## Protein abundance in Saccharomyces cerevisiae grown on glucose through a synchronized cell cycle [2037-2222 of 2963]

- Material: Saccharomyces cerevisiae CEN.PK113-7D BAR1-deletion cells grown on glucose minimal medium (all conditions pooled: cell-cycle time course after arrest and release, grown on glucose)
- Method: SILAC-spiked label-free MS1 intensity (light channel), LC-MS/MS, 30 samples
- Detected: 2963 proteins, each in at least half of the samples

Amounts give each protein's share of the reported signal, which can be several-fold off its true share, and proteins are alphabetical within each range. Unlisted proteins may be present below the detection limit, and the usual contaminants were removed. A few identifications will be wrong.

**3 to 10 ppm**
gene	protein name
AIM36	Altered inheritance of mitochondria protein 36, mitochondrial
ALD2	Aldehyde dehydrogenase [NAD(P)+] 1
ALG12	Dol-P-Man:Man(7)GlcNAc(2)-PP-Dol alpha-1,6-mannosyltransferase
ALG13	UDP-N-acetylglucosamine transferase subunit ALG13
ALG2	Alpha-1,3/1,6-mannosyltransferase ALG2
APL5	AP-3 complex subunit delta
APL6	AP-3 complex subunit beta
ARA2	D-arabinose 1-dehydrogenase
ATG42	Vacuolar serine-type carboxypeptidase ATG42
ATO2	Ammonia transport outward protein 2
ATP25	ATPase synthesis protein 25, mitochondrial
AVL9	Late secretory pathway protein AVL9
BOI2	BEM1-interacting protein 2
BUD6	Bud site selection protein 6
CBP2	Cytochrome B pre-mRNA-processing protein 2
CDC123	Translation initiation factor eIF2 assembly protein
CDC31	Cell division control protein 31
CDC8	Thymidylate kinase
CDC9	DNA ligase 1
CIA1	Cytosolic iron-sulfur protein assembly protein 1
CKS1	Cyclin-dependent kinases regulatory subunit
COX1	Cytochrome c oxidase subunit 1
COX14	Cytochrome c oxidase assembly protein COX14
COX15	Heme A synthase COX15
CUE1	Coupling of ubiquitin conjugation to ER degradation protein 1
DAP1	Damage response protein 1
DAP2	Dipeptidyl aminopeptidase B
DFR1	Dihydrofolate reductase
DIA4	Serine--tRNA ligase, mitochondrial
DIG1	Down-regulator of invasive growth 1
DPB4	DNA polymerase epsilon subunit D
DUG2	Probable di- and tripeptidase DUG2
DUN1	DNA damage response protein kinase DUN1
ELF1	Transcription elongation factor 1
ELO3	Fatty acid elongase 3
EMC3	ER membrane protein complex subunit 3
EMI1	Early meiotic induction protein 1
ERG28	Ergosterol biosynthetic protein 28
ERG7	Lanosterol synthase ERG7
ERV1	Mitochondrial FAD-linked sulfhydryl oxidase ERV1
EXP1	ER export of PMA1 protein 1
FCF1	rRNA-processing protein FCF1
FLC2	Flavin carrier protein 2
FRE1	Ferric/cupric reductase transmembrane component 1
GAD1	Glutamate decarboxylase
GDB1	Glycogen debranching enzyme
GET1	Golgi to ER traffic protein 1
GET2	Golgi to ER traffic protein 2
GOS1	Golgi SNAP receptor complex member 1
GPT2	Glycerol-3-phosphate O-acyltransferase 2
GPX2	Glutathione peroxidase-like peroxiredoxin 2
GRX4	Monothiol glutaredoxin-4
GUT1	Glycerol kinase
HDA1	Histone deacetylase HDA1
HEM4	Uroporphyrinogen-III synthase
HIF1	HAT1-interacting factor 1
HNT2	Bis(5'-adenosyl)-triphosphatase
HOC1	Putative glycosyltransferase HOC1
HPR1	THO complex subunit HPR1
IFM1	Translation initiation factor IF-2, mitochondrial
INM1	Inositol monophosphatase 1
INO80	Chromatin-remodeling ATPase INO80
ISM1	Isoleucine--tRNA ligase, mitochondrial
KIN1	Serine/threonine protein kinase KIN1
KTR3	Probable mannosyltransferase KTR3
LAG1	Ceramide synthase LAG1
LEM3	Phospholipid-transporting ATPase accessory subunit LEM3
LPL1	Lipid droplet phospholipase 1
MAD2	Mitotic spindle checkpoint component MAD2
MCM7	DNA replication licensing factor MCM7
MDE1	Methylthioribulose-1-phosphate dehydratase
MHP1	MAP-homologous protein 1
MIC10	MICOS complex subunit MIC10
MIX14	Mitochondrial intermembrane space cysteine motif-containing protein MIX14
MNN5	Alpha-1,2-mannosyltransferase MNN5
MPC1	Mitochondrial pyruvate carrier 1
MPD1	Protein disulfide-isomerase MPD1
MPP6	M-phase phosphoprotein 6 homolog
MRH4	ATP-dependent RNA helicase MRH4, mitochondrial
MRS6	Rab proteins geranylgeranyltransferase component A
MSN2	Zinc finger protein MSN2
MTF1	Mitochondrial transcription factor 1
MYO3	Myosin-3
NAM2	Leucine--tRNA ligase, mitochondrial
NAT2	Putative N-terminal acetyltransferase 2
NPR1	Nitrogen permease reactivator protein
NUF2	Kinetochore protein NUF2
NUP120	Nucleoporin NUP120
NUP157	Nucleoporin NUP157
NUP170	Nucleoporin NUP170
NUP188	Nucleoporin NUP188
NUP49	Nucleoporin NUP49/NSP49
OMS1	Methyltransferase OMS1, mitochondrial
ORT1	Mitochondrial ornithine transporter 1
PCD1	Peroxisomal coenzyme A diphosphatase 1, peroxisomal
PDC2	Protein PDC2
PGC1	Phosphatidylglycerol phospholipase C
PHO86	Inorganic phosphate transporter PHO86
PHO91	Low-affinity phosphate transporter PHO91
PIN4	RNA-binding protein PIN4
PKR1	V-type ATPase assembly factor PKR1
PLB1	Lysophospholipase 1
PMC1	Calcium-transporting ATPase 2
PMT4	Dolichyl-phosphate-mannose--protein mannosyltransferase 4
POF1	Nicotinamide mononucleotide adenylyltransferase
POL3	DNA polymerase delta catalytic subunit
POL32	DNA polymerase delta subunit 3
RAD51	DNA repair protein RAD51
RAI1	Decapping nuclease RAI1
RAM2	Protein farnesyltransferase/geranylgeranyltransferase type-1 subunit alpha
RNA14	mRNA 3'-end-processing protein RNA14
RNY1	Ribonuclease T2-like
RPC31	DNA-directed RNA polymerase III subunit RPC7
RPC37	DNA-directed RNA polymerase III subunit RPC5
RRP40	Exosome complex component RRP40
RSM22	Ribosome assembly protein RSM22, mitochondrial
RSM27	Small ribosomal subunit protein mS33
RSN1	Uncharacterized protein RSN1
SAP155	SIT4-associating protein SAP155
SAP190	SIT4-associating protein SAP190
SCJ1	DnaJ-related protein SCJ1
SDH4	Succinate dehydrogenase [ubiquinone] cytochrome b small subunit, mitochondrial
SDT1	Suppressor of disruption of TFIIS
SET5	Histone-lysine N-methyltransferase SET5
SIL1	Nucleotide exchange factor SIL1
SIP18	Protein SIP18
SIP5	Protein SIP5
SIS2	Phosphopantothenoylcysteine decarboxylase subunit SIS2
SIT4	Serine/threonine-protein phosphatase PP1-1
SKI2	Antiviral helicase SKI2
SLK19	Kinetochore protein SLK19
SLM1	Phosphatidylinositol 4,5-bisphosphate-binding protein SLM1
SMD1	Small nuclear ribonucleoprotein Sm D1
SMD2	Small nuclear ribonucleoprotein Sm D2
SML1	Ribonucleotide reductase inhibitor protein SML1
SNL1	HSP70 co-chaperone SNL1
SNQ2	Protein SNQ2
SPC42	Spindle pole body component SPC42
SPE4	Spermine synthase SPE4
SPG1	Stationary phase gene 1 protein
SPO24	Sporulation protein 24
SSU72	RNA polymerase II subunit A C-terminal domain phosphatase SSU72
STE18	Guanine nucleotide-binding protein subunit gamma
TAF5	SAGA complex/transcription factor TFIID complex subunit TAF5
TAF6	SAGA complex/transcription factor TFIID complex subunit TAF6
TCB2	Tricalbin-2
TCD1	tRNA threonylcarbamoyladenosine dehydratase 1
TED1	Protein TED1
THI80	Thiamine pyrophosphokinase
TIM21	Mitochondrial import inner membrane translocase subunit TIM21
TMA64	Translation machinery-associated protein 64
TOM1	E3 ubiquitin-protein ligase TOM1
TPT1	tRNA 2'-phosphotransferase
TRM732	tRNA (32-2'-O)-methyltransferase regulator TRM732
TRM9	tRNA (carboxymethyluridine(34)-5-O)-methyltransferase
TRS120	Trafficking protein particle complex II-specific subunit 120
TSR3	18S rRNA aminocarboxypropyltransferase
TSR4	20S rRNA accumulation protein 4
TY2B-DR3	Transposon Ty2-DR3 Gag-Pol polyprotein
UTH1	Probable secreted beta-glucosidase UTH1
UTP20	U3 small nucleolar RNA-associated protein 20
UTP5	U3 small nucleolar RNA-associated protein 5
UTR4	Enolase-phosphatase E1
VFA1	VPS4-associated protein 1
VPS21	Vacuolar protein sorting-associated protein 21
VPS5	Vacuolar protein sorting-associated protein 5
VPS60	Vacuolar protein-sorting-associated protein 60
VRP1	Verprolin
VTI1	t-SNARE VTI1
WHI3	Protein WHI3
YBL029C-A	UPF0768 protein YBL029C-A
YBR096W	Probable thioesterase YBR096W
YCH1	CDC25-like phosphatase YCH1
YER034W	Uncharacterized protein YER034W
YET1	Endoplasmic reticulum transmembrane protein 1
YGK1	5'-deoxynucleotidase YGK1
YGL185C	Putative 2-hydroxyacid dehydrogenase YGL185C
YGR017W	Uncharacterized protein YGR017W
YHR122W	MIP18 family protein YHR122W
YKL091C	CRAL-TRIO domain-containing protein YKL091C
YLR419W	Putative ATP-dependent RNA helicase YLR419W
YMR124W	Uncharacterized protein YMR124W
YMR196W	Uncharacterized protein YMR196W
YPT6	GTP-binding protein YPT6
YUH1	Ubiquitin carboxyl-terminal hydrolase YUH1
YVH1	Tyrosine-protein phosphatase YVH1